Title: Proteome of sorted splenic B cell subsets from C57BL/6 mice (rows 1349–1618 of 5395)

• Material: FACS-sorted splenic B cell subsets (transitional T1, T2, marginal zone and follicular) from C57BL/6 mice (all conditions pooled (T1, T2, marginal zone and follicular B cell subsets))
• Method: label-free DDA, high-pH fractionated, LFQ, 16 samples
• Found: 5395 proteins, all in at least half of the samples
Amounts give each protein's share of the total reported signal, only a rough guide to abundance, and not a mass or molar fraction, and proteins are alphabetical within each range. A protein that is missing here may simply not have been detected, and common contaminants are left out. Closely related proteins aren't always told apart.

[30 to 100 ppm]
Iron-sulfur clusters transporter ABCB7, mitochondrial (Abcb7); Abl interactor 1 (Abi1); Lysophosphatidic acid phosphatase type 6 (Acp6); Acylphosphatase-1 (Acyp1); Activity-dependent neuroprotector homeobox protein (Adnp); ADP-dependent glucokinase (Adpgk); Adenylosuccinate synthetase isozyme 1 (Adss1); Protein argonaute-1 (Ago1); Annexin A1 (Anxa1); Annexin A4 (Anxa4); Adipocyte plasma membrane-associated protein (Apmap); MICOS complex subunit Mic27 (Apool); Brefeldin A-inhibited guanine nucleotide-exchange protein 2 (Arfgef2); AT-rich interactive domain-containing protein 1B (Arid1b); E3 ubiquitin-protein ligase ARIH1 (Arih1); Damage-control phosphatase ARMT1 (Armt1); Actin-related protein 2/3 complex subunit 1A (Arpc1a).
Arsenite methyltransferase (As3mt); ATPase family, AAA domain containing 2B (Atad2b); Atlastin-3 (Atl3); ATP synthase F(0) complex subunit k, mitochondrial (Atp5mk); Pre-mRNA-splicing factor SPF27 (Bcas2); Branched-chain-amino-acid aminotransferase, mitochondrial (Bcat2); Biliverdin reductase A (Blvra); Ribosome biogenesis protein BOP1 (Bop1); Bromodomain PHD finger transcription factor (Bptf); Bromodomain-containing protein 2 (Brd2); Ribosome biogenesis protein BRX1 homolog (Brix1); Protein BUD31 homolog (Bud31); Carbonic anhydrase 2 (Ca2); Calcium-binding protein 39 (Cab39); Calpain small subunit 1 (Capns1); Caprin-1 (Caprin1); Caspase-8 (Casp8).
Core-binding factor subunit beta (Cbfb); Coiled-coil and C2 domain-containing protein 1B (Cc2d1b); Cyclin-dependent kinase 13 (Cdk13); CUGBP Elav-like family member 1 (Celf1); Craniofacial development protein 1 (Cfdp1); CGG triplet repeat-binding protein 1 (Cggbp1); Charged multivesicular body protein 1B1 (Chmp1b1); CDGSH iron-sulfur domain-containing protein 1 (Cisd1); Chloride intracellular channel protein 4 (Clic4); N-acylneuraminate cytidylyltransferase (Cmas); COP9 signalosome complex subunit 5 (Cops5); COP9 signalosome complex subunit 6 (Cops6); Ubiquinone biosynthesis monooxygenase COQ6, mitochondrial (Coq6); Carnitine O-palmitoyltransferase 2, mitochondrial (Cpt2); Rootletin (Crocc); Casein kinase II subunit alpha' (Csnk2a2); Cystatin-B (Cstb).
Cleavage stimulation factor subunit 1 (Cstf1); Dipeptidyl peptidase 1 (Ctsc); Cathepsin S (Ctss); Cullin-3 (Cul3); Cullin-5 (Cul5); Copper homeostasis protein cutC homolog (Cutc); CWF19-like protein 1 (Cwf19l1); Cytochrome b-245 light chain (Cyba); Cytochrome P450 4F3 (Cyp4f3); Dehydrogenase/reductase SDR family member 4 (Dhrs4); Pre-mRNA-splicing factor ATP-dependent RNA helicase DHX16 (Dhx16); ATP-dependent RNA helicase DHX8 (Dhx8); Disco-interacting protein 2 homolog B (Dip2b); Dolichol-phosphate mannosyltransferase subunit 1 (Dpm1); tRNA-dihydrouridine(47) synthase [NAD(P)(+)]-like (Dus3l); Endothelial differentiation-related factor 1 (Edf1); EF-hand domain-containing protein D2 (Efhd2).
Eukaryotic translation initiation factor 3 subunit J-A (Eif3j1/Eif3j2); Eukaryotic translation initiation factor 6 (Eif6); ETS-related transcription factor Elf-1 (Elf1); ER membrane protein complex subunit 1 (Emc1); Emerin (Emd); Ribosomal RNA small subunit methyltransferase NEP1 (Emg1); E1A-binding protein p400 (Ep400); Epidermal growth factor receptor substrate 15-like 1 (Eps15l1); Exosome complex component RRP40 (Exosc3); Exosome complex exonuclease RRP42 (Exosc7); FAS-associated factor 2 (Faf2); NADPH:adrenodoxin oxidoreductase, mitochondrial (Fdxr); FYVE, RhoGEF and PH domain-containing protein 3 (Fgd3); Peptidyl-prolyl cis-trans isomerase FKBP5 (Fkbp5); Protein FRG1 (Frg1); Transcriptional repressor p66-beta (Gatad2b); Golgi-specific brefeldin A-resistance guanine nucleotide exchange factor 1 (Gbf1).
GDP-L-fucose synthase (Gfus); Mannose-1-phosphate guanylyltransferase catalytic subunit beta (Gmppb); Guanine nucleotide-binding protein subunit alpha-13 (Gna13); Guanine nucleotide-binding protein G(I)/G(S)/G(T) subunit beta-1 (Gnb1); Phospholipid hydroperoxide glutathione peroxidase GPX4 (Gpx4); GRIP1-associated protein 1 (Gripap1); G protein-coupled receptor kinase 6 (Grk6); GrpE protein homolog 1, mitochondrial (Grpel1); General transcription factor IIF subunit 2 (Gtf2f2); General transcription factor II-I (Gtf2i); Hepatoma-derived growth factor-related protein 2 (Hdgfl2); HECT domain E3 ubiquitin protein ligase 4 (Hectd4); Beta-hexosaminidase subunit beta (Hexb); Histone PARylation factor 1 (Hpf1); Peroxisomal multifunctional enzyme type 2 (Hsd17b4); Inactive hydroxysteroid dehydrogenase-like protein 1 (Hsdl1); Heat shock 70 kDa protein 14 (Hspa14).
17S U2 SnRNP complex component HTATSF1 (Htatsf1); Isoamyl acetate-hydrolyzing esterase 1 homolog (Iah1); Scaffold protein ILK (Ilk); Integrin-linked kinase-associated serine/threonine phosphatase 2C (Ilkap); Type II inositol 1,4,5-trisphosphate 5-phosphatase (Inpp5b); Integrator complex subunit 1 (Ints1); Integrator complex subunit 3 (Ints3); Integrator complex subunit 4 (Ints4); Interferon regulatory factor 8 (Irf8); Inositol-3-phosphate synthase 1 (Isyna1); Inositol 1,4,5-trisphosphate-gated calcium channel ITPR1 (Itpr1); Intersectin-2 (Itsn2); Lysine-specific demethylase 2A (Kdm2a); Importin subunit alpha-4 (Kpna3); Cytosol aminopeptidase (Lap3); La-related protein 7 (Larp7); LIM domain-containing protein 2 (Limd2).
Lipopolysaccharide-responsive and beige-like anchor protein (Lrba); Leucine-rich repeat and calponin homology domain-containing protein 4 (Lrch4); Protein LSM14 homolog A (Lsm14a); Mucosa-associated lymphoid tissue lymphoma translocation protein 1 homolog (Malt1); Alpha-mannosidase 2 (Man2a1); Dual specificity mitogen-activated protein kinase kinase 2 (Map2k2); Methionine adenosyltransferase 2 subunit beta (Mat2b); Methyl-CpG-binding domain protein 2 (Mbd2); Midasin (Mdn1); Mitotic deacetylase associated SANT domain protein (Mideas); Adenylyltransferase and sulfurtransferase MOCS3 (Mocs3); Large ribosomal subunit protein bL12m (Mrpl12); Major vault protein (Mvp); Myosin light chain 4 (Myl4); Myoferlin (Myof); Nuclear cap-binding protein subunit 3 (Ncbp3); Nuclear receptor coactivator 5 (Ncoa5).
NADH dehydrogenase [ubiquinone] 1 alpha subcomplex subunit 5 (Ndufa5); NADH dehydrogenase [ubiquinone] 1 beta subcomplex subunit 4 (Ndufb4); NADH dehydrogenase [ubiquinone] iron-sulfur protein 4, mitochondrial (Ndufs4); NADH dehydrogenase [ubiquinone] iron-sulfur protein 8, mitochondrial (Ndufs8); Serine/threonine-protein kinase Nek7 (Nek7); Negative elongation factor D (Nelfcd); Protein NipSnap homolog 3B (Nipsnap3b); Probable aminopeptidase NPEPL1 (Npepl1); Nuclear protein localization protein 4 homolog (Nploc4); Cytosolic 5'-nucleotidase 3A (Nt5c3a); NEDD8 ultimate buster 1 (Nub1); Nucleobindin-1 (Nucb1); Nuclear pore complex protein Nup107 (Nup107); Nuclear pore glycoprotein p62 (Nup62); Oxysterol-binding protein 1 (Osbp); Protein kinase C and casein kinase substrate in neurons protein 2 (Pacsin2); Protein mono-ADP-ribosyltransferase PARP14 (Parp14).
Propionyl-CoA carboxylase alpha chain, mitochondrial (Pcca); 2',5'-phosphodiesterase 12 (Pde12); Pescadillo homolog (Pes1); GPI inositol-deacylase (Pgap1); 6-phosphogluconolactonase (Pgls); Membrane-associated progesterone receptor component 2 (Pgrmc2); Lysine-specific demethylase PHF2 (Phf2); PHD finger-like domain-containing protein 5A (Phf5a); Phosphatidylinositol 5-phosphate 4-kinase type-2 beta (Pip4k2b); Pleckstrin homology domain-containing family A member 2 (Plekha2); Plasminogen receptor (KT) (Plgrkt); Pyridoxal phosphate homeostasis protein (Plpbp); DNA polymerase delta subunit 2 (Pold2); NADPH--cytochrome P450 reductase (Por); Inorganic pyrophosphatase 2, mitochondrial (Ppa2); Peptidyl-prolyl cis-trans isomerase H (Ppih); Protein phosphatase 1 regulatory subunit 21 (Ppp1r21).
Nuclear inhibitor of protein phosphatase 1 (Ppp1r8); Serine/threonine-protein phosphatase 4 regulatory subunit 3A (Ppp4r3a); Serine/threonine-protein phosphatase 5 (Ppp5c); Protein arginine N-methyltransferase 5 (Prmt5); Serine/threonine-protein kinase PRP4 homolog (Prp4k); Pre-mRNA-splicing factor 38B (Prpf38b); Ribose-phosphate pyrophosphokinase 1 (Prps1); Proteasome subunit beta type-6 (Psmb6); Phosphoserine phosphatase (Psph); Tyrosine-protein phosphatase non-receptor type 11 (Ptpn11); Transcriptional activator protein Pur-alpha (Pura); PX domain-containing protein kinase-like protein (Pxk); Dihydropteridine reductase (Qdpr); mRNA export factor (Rae1); Ral GTPase-activating protein subunit alpha-1 (Ralgapa1); Rap1 GTPase-GDP dissociation stimulator 1 (Rap1gds1); Retinoblastoma-binding protein 5 (Rbbp5).
RNA-binding protein 10 (Rbm10); Pre-mRNA-splicing factor RBM22 (Rbm22); RNA-binding protein 26 (Rbm26); RNA-binding protein 27 (Rbm27); RNA binding motif protein 6 (Rbm6); Radixin (Rdx); Replication factor C subunit 5 (Rfc5); Replication protein A 32 kDa subunit (Rpa2); Large ribosomal subunit protein uL29 (Rpl35); Large ribosomal subunit protein eL42 (Rpl36a); Regulation of nuclear pre-mRNA domain-containing protein 2 (Rprd2); Small ribosomal subunit protein uS19 (Rps15); Ribosomal protein S6 kinase alpha-3 (Rps6ka3); Retinoid-inducible serine carboxypeptidase (Scpep1); Protein SEC13 homolog (Sec13); Protein transport protein Sec61 subunit beta (Sec61b); Nucleoporin SEH1 (Seh1l).
Sentrin-specific protease 7 (Senp7); Septin-11 (Septin11); Septin-9 (Septin9); Splicing factor 3A subunit 2 (Sf3a2); Splicing factor 3B subunit 6 (Sf3b6); Sideroflexin-1 (Sfxn1); Sideroflexin-3 (Sfxn3); Superkiller complex protein 8 (Skic8); S-phase kinase-associated protein 1 (Skp1); SWI/SNF-related matrix-associated actin-dependent regulator of chromatin subfamily B member 1 (Smarcb1); Structural maintenance of chromosomes protein 2 (Smc2); Survival of motor neuron-related-splicing factor 30 (Smndc1); Sorting nexin-1 (Snx1); C-Jun-amino-terminal kinase-interacting protein 4 (Spag9); Spermidine synthase (Srm); Signal recognition particle receptor subunit beta (Srprb); Serine/arginine-rich splicing factor 6 (Srsf6).
Serine/arginine-rich splicing factor 9 (Srsf9); Translocon-associated protein subunit alpha (Ssr1); Cohesin subunit SA-1 (Stag1); Serine/threonine-protein kinase 38 (Stk38); Stomatin-like protein 2, mitochondrial (Stoml2); Dolichyl-diphosphooligosaccharide--protein glycosyltransferase subunit STT3B (Stt3b); Syntaxin-binding protein 2 (Stxbp2); Surfeit locus protein 6 (Surf6); Nesprin-3 (Syne3); Transducin beta-like protein 3 (Tbl3); Very-long-chain enoyl-CoA reductase (Tecr); Transcription factor EB (Tfeb); Tuftelin-interacting protein 11 (Tfip11); Protein THEM6 (Them6); Protein THEMIS2 (Themis2); THO complex subunit 1 (Thoc1); Nucleolysin TIAR (Tial1).
Mitochondrial import inner membrane translocase subunit TIM50 (Timm50); Toll-like receptor 9 (Tlr9); Tumor necrosis factor alpha-induced protein 8-like protein 2 (Tnfaip8l2); Transportin-3 (Tnpo3); Mitochondrial import receptor subunit TOM40 homolog (Tomm40); TP53-binding protein 1 (Tp53bp1); TRAF3-interacting JNK-activating modulator (Traf3ip3); Translocating chain-associated membrane protein 1 (Tram1); Tetratricopeptide repeat protein 38 (Ttc38); Alpha-tocopherol transfer protein-like (Ttpal); Terminal uridylyltransferase 4 (Tut4); Thioredoxin reductase 1, cytoplasmic (Txnrd1); UDP-N-acetylhexosamine pyrophosphorylase-like protein 1 (Uap1l1); Ubiquitin-conjugating enzyme E2 D3 (Ube2d3); Ubiquitin-conjugating enzyme E2 K (Ube2k); E3 ubiquitin-protein ligase UBR2 (Ubr2); Ubiquitin carboxyl-terminal hydrolase isozyme L5 (Uchl5).
E3 UFM1-protein ligase 1 (Ufl1); Ubiquitin carboxyl-terminal hydrolase 4 (Usp4); Protein VAC14 homolog (Vac14); Vacuolar protein sorting-associated protein 26A (Vps26a); Actin-binding protein WASF2 (Wasf2); WD repeat-containing protein 43 (Wdr43); WAS/WASL-interacting protein family member 1 (Wipf1); Xaa-Pro aminopeptidase 1 (Xpnpep1); Exportin-5 (Xpo5); Synaptobrevin homolog YKT6 (Ykt6); Transcriptional repressor protein YY1 (Yy1); Zinc finger CCCH domain-containing protein 11A (Zc3h11a); Zinc finger CCCH domain-containing protein 15 (Zc3h15); Zinc finger CCCH domain-containing protein 4 (Zc3h4); Zinc finger RNA-binding protein (Zfr).